== KH type-2 domain-containing protein (AABR07025928.1), Rattus norvegicus [A0A0G2K689] ==

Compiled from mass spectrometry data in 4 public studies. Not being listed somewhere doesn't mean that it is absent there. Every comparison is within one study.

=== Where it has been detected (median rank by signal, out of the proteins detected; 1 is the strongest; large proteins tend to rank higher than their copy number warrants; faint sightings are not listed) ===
bone marrow mesenchymal stromal cells | #1300 of 7300 (1 study)
cerebellum molecular layer | #1200 of 5100 (1 study)
cerebellar white matter | #1900 of 4900 (1 study)
neurointermediate lobe of pituitary | #3300 of 7000 (1 study)

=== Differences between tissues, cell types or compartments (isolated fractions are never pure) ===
Rattus norvegicus | kidney vs liver | 2.2-fold lower (n=3)